# HLA-E, Major histocompatibility complex, class I, E, Chlorocebus sabaeus

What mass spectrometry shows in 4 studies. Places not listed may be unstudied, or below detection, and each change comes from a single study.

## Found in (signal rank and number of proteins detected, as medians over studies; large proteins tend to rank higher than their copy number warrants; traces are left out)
  COS-7 cells  #1600 of 7900 (1 study)
  Vero E6 cells (Chlorocebus sabaeus with Severe acute respiratory syndrome coronavirus 2)  #1800 of 3000 (2 studies, 1000 to 2500)

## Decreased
  SARS-CoV-2 infection (24 h) vs mock, in Vero E6 African green monkey kidney cells: 1.5× (n=3)